== NMT1 (Glycylpeptide N-tetradecanoyltransferase) in Chlorocebus sabaeus [A0A0D9QUI8] ==

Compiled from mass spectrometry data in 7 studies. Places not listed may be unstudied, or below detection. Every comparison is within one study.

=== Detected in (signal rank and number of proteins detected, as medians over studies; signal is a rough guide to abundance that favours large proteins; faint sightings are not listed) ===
COS-7 cells; no. 820 of 7900 (1 study)
Vero E6 cells (Chlorocebus sabaeus with Severe acute respiratory syndrome coronavirus 2); no. 560 of 2900 (6 studies, 310 to 2500)
Vero E6 cells; no. 1600 of 6100 (1 study)